# Rattus norvegicus Sgip1, SH3-containing GRB2-like protein 3-interacting protein 1

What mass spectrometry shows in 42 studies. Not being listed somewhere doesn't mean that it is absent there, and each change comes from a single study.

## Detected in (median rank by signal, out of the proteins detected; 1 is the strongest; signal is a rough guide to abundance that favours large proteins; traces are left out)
visual cortex: no. 240 of 1900 (1 study)
frontal cortex: no. 600 of 5800 (2 studies, 370 to 830)
neocortex: no. 520 of 3300 (1 study)
hippocampus: no. 590 of 4200 (10 studies, middle half 520 to 640)
lateral septum: no. 570 of 3800 (1 study)
nucleus accumbens: no. 720 of 5900 (2 studies, 720 to 730)
medial prefrontal cortex: no. 640 of 4500 (1 study)
medial amygdala: no. 740 of 4500 (1 study)
neurointermediate lobe of pituitary: no. 960 of 7400 (2 studies, 900 to 1000)
cerebellum molecular layer: no. 900 of 5100 (1 study)
cerebral cortex: no. 790 of 3900 (1 study)
spinal cord: no. 1200 of 5500 (4 studies, 650 to 1700)
cortical neurons: no. 1200 of 4700 (1 study)
brain: no. 960 of 3000 (8 studies, middle half 810 to 1100)
cerebellar white matter: no. 1300 of 4900 (1 study)
PC12 cells: no. 2600 of 3900 (1 study)
trigeminal ganglion: no. 3300 of 4800 (1 study)
cultured neuronal cells: no. 3900 of 6300 (1 study)
INS-1E cells: no. 5500 of 10000 (1 study)

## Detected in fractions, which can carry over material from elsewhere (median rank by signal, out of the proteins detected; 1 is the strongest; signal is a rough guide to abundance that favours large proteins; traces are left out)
hippocampus, synaptoneurosomes: no. 220 of 3800 (1 study)
frontal cortex, synaptosomes: no. 330 of 6700 (1 study)
prefrontal cortex, synaptosomes: no. 240 of 1800 (1 study)
hippocampus, synaptosomes: no. 340 of 2100 (1 study)
cultured neurons, membranes: no. 420 of 2300 (1 study)
striatum, membranes: no. 470 of 2400 (1 study)

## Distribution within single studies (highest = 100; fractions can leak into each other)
brain 100, testis 6
fractions of INS-1E cells: cytoplasm 100, whole 21, membranes 3, nucleus 3

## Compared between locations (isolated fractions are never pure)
cytoplasm vs total lysate, in Rattus norvegicus INS-1E cells: 3.3x higher (n=3)
membrane fraction vs total lysate, in Rattus norvegicus INS-1E cells: 7.6x lower (n=3)
liver vs brain, in Rattus norvegicus: quantified only in brain (n=8, technical repeats)